## Protein abundance in human Caco-2 colon carcinoma cells given DMSO vehicle [1-265 of 1063]

Caco-2 is a human colorectal adenocarcinoma cell line that is widely used as a model of intestinal epithelium and for studying how gut cells handle foreign chemicals. The cells were grown in DMEM with fetal bovine serum and exposed only to the DMSO vehicle for 24 hours. They served as the untreated baseline in a study of whether the flavonoid eriodictyol protects against the toxicity of benzo(a)pyrene, a polycyclic aromatic hydrocarbon carcinogen.

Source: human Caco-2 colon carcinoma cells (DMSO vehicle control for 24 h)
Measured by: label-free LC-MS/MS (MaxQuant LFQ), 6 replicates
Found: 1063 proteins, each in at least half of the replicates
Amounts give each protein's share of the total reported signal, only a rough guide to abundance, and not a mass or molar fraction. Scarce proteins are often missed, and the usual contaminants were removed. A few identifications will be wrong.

TUBA1B/TUBA4A Tubulin alpha-1B chain	4.2%
HSPD1 60 kDa heat shock protein, mitochondrial	3.7%
EEF1A1 Elongation factor 1-alpha 1	3.7%
KRT8 Keratin, type II cytoskeletal 8	3.5%
ACTG1 Actin, cytoplasmic 2	3.4%
HSP90AB1 Heat shock protein HSP 90-beta	3.1%
TUBB Tubulin beta chain	3%
GAPDH Glyceraldehyde-3-phosphate dehydrogenase	2.6%
KRT18 Keratin, type I cytoskeletal 18	2.5%
GSTP1 Glutathione S-transferase P	1.6%
PKM Pyruvate kinase PKM	1.5%
EEF2 Elongation factor 2	1.2%
ACTN4 Alpha-actinin-4	1.2%
ENO1 Alpha-enolase	1%
YWHAE 14-3-3 protein epsilon	0.97%
LDHB L-lactate dehydrogenase B chain	0.96%
ANXA2/ANXA2P2 Annexin A2	0.93%
HSPA8 Heat shock protein family A (Hsp70) member 8	0.92%
HNRNPA1 Heterogeneous nuclear ribonucleoprotein A1	0.86%
PPIA Peptidyl-prolyl cis-trans isomerase A	0.8%
FLNA Filamin-A	0.7%
HSPA9 Stress-70 protein, mitochondrial	0.69%
ATP5F1B ATP synthase F(1) complex subunit beta, mitochondrial	0.68%
TPI1 Triosephosphate isomerase	0.63%
LDHA L-lactate dehydrogenase A chain	0.63%
HSPA1B/HSPA1A Heat shock 70 kDa protein 1B	0.62%
NPM1 Nucleophosmin	0.62%
PGK1 Phosphoglycerate kinase 1	0.59%
ACTA1/ACTC1/ACTG2/… Actin, alpha skeletal muscle	0.59%
HSPA5 Endoplasmic reticulum chaperone BiP	0.54%
FASN Fatty acid synthase	0.54%
NCL Nucleolin	0.51%
PRDX1 Peroxiredoxin-1	0.47%
HSP90AA1 Heat shock protein HSP 90-alpha	0.47%
KPNB1 Importin subunit beta-1	0.47%
KRT19 Keratin, type I cytoskeletal 19	0.45%
CFL1 Cofilin-1	0.43%
ALDOA Fructose-bisphosphate aldolase A	0.4%
EEF1G Elongation factor 1-gamma	0.38%
MDH2 Malate dehydrogenase, mitochondrial	0.37%
RACK1 Small ribosomal subunit protein RACK1	0.35%
CLIC1 Chloride intracellular channel protein 1	0.34%
RPSA Small ribosomal subunit protein uS2	0.32%
TUBB4A Tubulin beta-4A chain	0.32%
CCT2 T-complex protein 1 subunit beta	0.32%
H2AC14/H2AC12 Histone H2A type 1-J	0.32%
HNRNPA2B1 Heterogeneous nuclear ribonucleoproteins A2/B1	0.32%
EIF5A/EIF5AL1/EIF5A2 Eukaryotic translation initiation factor 5A-1	0.31%
HNRNPK Heterogeneous nuclear ribonucleoprotein K	0.31%
TAGLN Transgelin	0.31%
YWHAZ 14-3-3 protein zeta/delta	0.3%
PRDX6 Peroxiredoxin-6	0.3%
RPS8 Small ribosomal subunit protein eS8	0.3%
ATP5F1A ATP synthase F(1) complex subunit alpha, mitochondrial	0.29%
CLTC Clathrin heavy chain 1	0.29%
EIF4A1 Eukaryotic initiation factor 4A-I	0.29%
HSPA4 Heat shock 70 kDa protein 4	0.28%
VDAC1 Non-selective voltage-gated ion channel VDAC1	0.28%
FLNB Filamin-B	0.28%
NME2/NME1 Nucleoside diphosphate kinase B	0.28%
RPL4 Large ribosomal subunit protein uL4	0.28%
CSE1L Exportin-2	0.27%
EEF1D Elongation factor 1-delta	0.27%
RPS4X Small ribosomal subunit protein eS4, X isoform	0.27%
HSPE1 10 kDa heat shock protein, mitochondrial	0.26%
ALDH1A1 Aldehyde dehydrogenase 1A1	0.26%
VCP Transitional endoplasmic reticulum ATPase	0.26%
PDIA3 Protein disulfide-isomerase A3	0.26%
RPLP2 Large ribosomal subunit protein P2	0.26%
XRCC6 X-ray repair cross-complementing protein 6	0.25%
RPS3 Small ribosomal subunit protein uS3	0.25%
HSP90B1 Endoplasmin	0.24%
SLC2A1 Solute carrier family 2, facilitated glucose transporter member 1	0.24%
PFN1 Profilin-1	0.24%
HNRNPM Heterogeneous nuclear ribonucleoprotein M	0.23%
PHB1 Prohibitin 1	0.23%
PHB2 Prohibitin-2	0.23%
SSB Lupus La protein	0.23%
ARF1/ARF3 ADP-ribosylation factor 1	0.23%
AHCY Adenosylhomocysteinase	0.22%
EEF1B2 Elongation factor 1-beta	0.22%
RAN GTP-binding nuclear protein Ran	0.22%
CANX Calnexin	0.22%
CCT8 T-complex protein 1 subunit theta	0.22%
TAGLN2 Transgelin-2	0.22%
RPS2 Small ribosomal subunit protein uS5	0.21%
PCBP1 Poly(rC)-binding protein 1	0.2%
CCT3 T-complex protein 1 subunit gamma	0.2%
SET/SETSIP Protein SET	0.2%
TKT Transketolase	0.2%
RPL14 Large ribosomal subunit protein eL14	0.2%
ATIC Bifunctional purine biosynthesis protein ATIC	0.2%
HNRNPA3 Heterogeneous nuclear ribonucleoprotein A3	0.2%
TPM3 Tyrosine-protein kinase receptor	0.19%
RPS3A Small ribosomal subunit protein eS1	0.19%
YWHAQ 14-3-3 protein theta	0.19%
HNRNPD Heterogeneous nuclear ribonucleoprotein D0	0.19%
CCT7 T-complex protein 1 subunit eta	0.19%
RPLP0 Large ribosomal subunit protein uL10	0.18%
HNRNPC Heterogeneous nuclear ribonucleoprotein C	0.18%
LRRC59 Leucine-rich repeat-containing protein 59	0.18%
TXN Thioredoxin	0.18%
RPL9 Large ribosomal subunit protein uL6	0.18%
FKBP4 Peptidyl-prolyl cis-trans isomerase FKBP4	0.18%
PDIA6 Protein disulfide-isomerase A6	0.17%
LCP1 Plastin-2	0.17%
HNRNPU Heterogeneous nuclear ribonucleoprotein U	0.17%
CCT5 T-complex protein 1 subunit epsilon	0.17%
SERPINH1 Serpin H1	0.17%
CCT4 T-complex protein 1 subunit delta	0.17%
CALM3/CALM2/CALM1 Calmodulin-3	0.17%
RPS6 Small ribosomal subunit protein eS6	0.17%
RPS12 Small ribosomal subunit protein eS12	0.17%
PABPC1 Polyadenylate-binding protein 1	0.16%
H4C1 Histone H4	0.16%
RPS5 Small ribosomal subunit protein uS7	0.16%
YWHAB 14-3-3 protein beta/alpha	0.16%
P4HB Protein disulfide-isomerase	0.16%
RPS27A Ubiquitin-ribosomal protein eS31 fusion protein	0.16%
TUFM Elongation factor Tu, mitochondrial	0.16%
IGF2BP1 Insulin-like growth factor 2 mRNA-binding protein 1	0.16%
PGAM1 Phosphoglycerate mutase 1	0.16%
DPYSL2 Dihydropyrimidinase-related protein 2	0.16%
ANXA5 Annexin A5	0.16%
DDX3X ATP-dependent RNA helicase DDX3X	0.16%
ANXA3 Annexin A3	0.16%
TFRC Transferrin receptor protein 1	0.15%
RPS15A Small ribosomal subunit protein uS8	0.15%
CALR Calreticulin	0.15%
SLC2A3/SLC2A14 Solute carrier family 2, facilitated glucose transporter member 3	0.15%
TUBB2B/TUBB2A Tubulin beta-2B chain	0.15%
TUBA1C Tubulin alpha-1C chain	0.15%
DDX5 Probable ATP-dependent RNA helicase DDX5	0.15%
SYNCRIP Heterogeneous nuclear ribonucleoprotein Q	0.15%
ANP32B Acidic leucine-rich nuclear phosphoprotein 32 family member B	0.15%
RPL12 Large ribosomal subunit protein uL11	0.15%
GDI2 Rab GDP dissociation inhibitor beta	0.14%
HNRNPAB Heterogeneous nuclear ribonucleoprotein A/B	0.14%
C1QBP Complement component 1 Q subcomponent-binding protein, mitochondrial	0.14%
LRPPRC Leucine-rich PPR motif-containing protein, mitochondrial	0.14%
ATP1A1 Sodium/potassium-transporting ATPase subunit alpha-1	0.14%
SOD1 Superoxide dismutase [Cu-Zn]	0.13%
AHNAK Neuroblast differentiation-associated protein AHNAK	0.13%
RPN1 Dolichyl-diphosphooligosaccharide--protein glycosyltransferase subunit 1	0.13%
EIF4G1 Eukaryotic translation initiation factor 4 gamma 1	0.13%
RPL7 Large ribosomal subunit protein uL30	0.13%
G3BP1 Ras GTPase-activating protein-binding protein 1	0.13%
STIP1 Stress-induced-phosphoprotein 1	0.13%
TRIM28 Transcription intermediary factor 1-beta	0.13%
RPL17 60S ribosomal protein L17	0.13%
RPL23 Large ribosomal subunit protein uL14	0.13%
VIL1 Villin-1	0.13%
DDX39B Spliceosome RNA helicase DDX39B	0.13%
MIF Macrophage migration inhibitory factor	0.12%
CKB Creatine kinase B-type	0.12%
GPI Glucose-6-phosphate isomerase	0.12%
RPS7 Small ribosomal subunit protein eS7	0.12%
H2BC13 Histone H2B type 1-L	0.12%
PRDX3 Thioredoxin-dependent peroxide reductase, mitochondrial	0.12%
RPS23 Small ribosomal subunit protein uS12	0.12%
PAICS Bifunctional phosphoribosylaminoimidazole carboxylase/phosphoribosylaminoimidazole succinocarboxamide synthetase	0.12%
PSMA5 Proteasome subunit alpha type-5	0.12%
DBI Acyl-CoA-binding protein	0.12%
HSPH1 Heat shock protein 105 kDa	0.12%
RAB7A Ras-related protein Rab-7a	0.11%
PRDX4 Peroxiredoxin-4	0.11%
EIF6 Eukaryotic translation initiation factor 6	0.11%
RPS24 Small ribosomal subunit protein eS24	0.11%
RPS14 Small ribosomal subunit protein uS11	0.11%
JUP Junction plakoglobin	0.11%
ECHS1 Enoyl-CoA hydratase, mitochondrial	0.11%
NACA Nascent polypeptide-associated complex subunit alpha	0.11%
CYB5B Cytochrome b5 type B	0.11%
DHX9 ATP-dependent RNA helicase A	0.11%
PCNA Proliferating cell nuclear antigen	0.11%
CCT6A T-complex protein 1 subunit zeta	0.11%
MYH9 Myosin-9	0.11%
RNH1 Ribonuclease inhibitor	0.11%
COMT Catechol O-methyltransferase	0.1%
CTNNA1 Catenin alpha-1	0.1%
SLC3A2 Amino acid transporter heavy chain SLC3A2	0.1%
XRCC5 X-ray repair cross-complementing protein 5	0.1%
ACLY ATP-citrate synthase	0.1%
SLC25A6/SLC25A4 ADP/ATP translocase 3	0.1%
GANAB Neutral alpha-glucosidase AB	0.1%
PPP2R1A Serine/threonine-protein phosphatase 2A 65 kDa regulatory subunit A alpha isoform	0.1%
PPA1 Inorganic pyrophosphatase	0.1%
XPO1 Exportin-1	0.1%
PEBP1 Phosphatidylethanolamine-binding protein 1	0.098%
SRSF3/SRSF7 Serine/arginine-rich splicing factor 3	0.098%
RPL38 Large ribosomal subunit protein eL38	0.098%
RPLP1 Large ribosomal subunit protein P1	0.097%
EZR Ezrin	0.097%
PARP1 Poly [ADP-ribose] polymerase 1	0.095%
HNRNPH1 Heterogeneous nuclear ribonucleoprotein H	0.094%
HNRNPF Heterogeneous nuclear ribonucleoprotein F	0.094%
RPL27A Large ribosomal subunit protein uL15	0.094%, detected in 4 of 6
S100A11 Protein S100-A11	0.094%
RPS25 Small ribosomal subunit protein eS25	0.093%
IPO5 Importin-5	0.093%
PSMA7 Proteasome subunit alpha type-7	0.093%
RPS19 Small ribosomal subunit protein eS19	0.093%
MAPRE1 Microtubule-associated protein RP/EB family member 1	0.093%
PHGDH D-3-phosphoglycerate dehydrogenase	0.091%
RPL10A Large ribosomal subunit protein uL1	0.091%
RPL3 Large ribosomal subunit protein uL3	0.09%
MTHFD1 C-1-tetrahydrofolate synthase, cytoplasmic	0.09%
ALDH18A1 Delta-1-pyrroline-5-carboxylate synthase	0.089%
TUBB8 Tubulin beta-8 chain	0.087%
WDR1 WD repeat-containing protein 1	0.086%
RPL7A Large ribosomal subunit protein eL8	0.086%
OLA1 Obg-like ATPase 1	0.086%
KHSRP Far upstream element-binding protein 2	0.085%
PRKDC DNA-dependent protein kinase catalytic subunit	0.085%
RPN2 Dolichyl-diphosphooligosaccharide--protein glycosyltransferase subunit 2	0.084%
EIF3B Eukaryotic translation initiation factor 3 subunit B	0.084%
SHMT2 Serine hydroxymethyltransferase, mitochondrial	0.084%
SNRPD3 Small nuclear ribonucleoprotein Sm D3	0.083%
CAP1 Adenylyl cyclase-associated protein 1	0.082%
FBXO2 F-box only protein 2	0.082%
HNRNPL Heterogeneous nuclear ribonucleoprotein L	0.082%
PCBP2 Poly(rC)-binding protein 2	0.082%
DDOST Dolichyl-diphosphooligosaccharide--protein glycosyltransferase 48 kDa subunit	0.082%
PTBP1 Polypyrimidine tract-binding protein 1	0.082%
ABRACL Costars family protein ABRACL	0.082%
KPNA2 Importin subunit alpha-1	0.081%
UBE2N Ubiquitin-conjugating enzyme E2 N	0.08%
RPL13 Large ribosomal subunit protein eL13	0.079%
RPL24 Large ribosomal subunit protein eL24	0.079%
SPTBN1 Spectrin beta chain, non-erythrocytic 1	0.078%
GART Trifunctional purine biosynthetic protein adenosine-3	0.078%
PPIB Peptidyl-prolyl cis-trans isomerase B	0.078%
VDAC2 Non-selective voltage-gated ion channel VDAC2	0.077%
PGD 6-phosphogluconate dehydrogenase, decarboxylating	0.077%
MATR3 Matrin-3	0.076%
RPL22 Large ribosomal subunit protein eL22	0.075%
SERBP1 SERPINE1 mRNA-binding protein 1	0.075%
TCP1 T-complex protein 1 subunit alpha	0.075%
IDH1 Isocitrate dehydrogenase [NADP] cytoplasmic	0.075%
SNRNP200 U5 small nuclear ribonucleoprotein 200 kDa helicase	0.074%
UCHL1 Ubiquitin carboxyl-terminal hydrolase isozyme L1	0.074%
PPP1CB Serine/threonine-protein phosphatase PP1-beta catalytic subunit	0.073%
PSMC6 26S proteasome regulatory subunit 10B	0.073%
UGDH UDP-glucose 6-dehydrogenase	0.073%
PSMD2 26S proteasome non-ATPase regulatory subunit 2	0.073%
NONO Non-POU domain-containing octamer-binding protein	0.072%
MCM2 DNA replication licensing factor MCM2	0.072%
CAPZA1 F-actin-capping protein subunit alpha-1	0.071%
TPM4 Tropomyosin alpha-4 chain	0.071%
H1-2/H1-4/H1-3 Histone H1.2	0.071%, detected in 4 of 6
RPS16 Small ribosomal subunit protein uS9	0.071%
RARS1 Arginine--tRNA ligase, cytoplasmic	0.071%
PA2G4 Proliferation-associated protein 2G4	0.071%
MCM7 DNA replication licensing factor MCM7	0.07%
RANBP1 Ran-specific GTPase-activating protein	0.07%
TPT1 Translationally-controlled tumor protein	0.07%
NAP1L1 Nucleosome assembly protein 1-like 1	0.07%
TARS1 Threonine--tRNA ligase 1, cytoplasmic	0.069%
SLC25A5 ADP/ATP translocase 2	0.068%
APRT Adenine phosphoribosyltransferase	0.068%
MAT2A S-adenosylmethionine synthase isoform type-2	0.067%
RPL18 Large ribosomal subunit protein eL18	0.067%
RAB1A/RAB1C Ras-related protein Rab-1A	0.067%
ME1 NADP-dependent malic enzyme	0.066%
HNRNPA0 Heterogeneous nuclear ribonucleoprotein A0	0.066%

The most abundant proteins are typical of a cultured epithelial line: tubulins and actin, the simple-epithelium keratins 8, 18 and 19, translation elongation factors, chaperones such as HSP60 and HSP90, and glycolytic enzymes including GAPDH, pyruvate kinase and enolase. Glutathione S-transferase P, a phase II detoxification enzyme, ranks unusually high.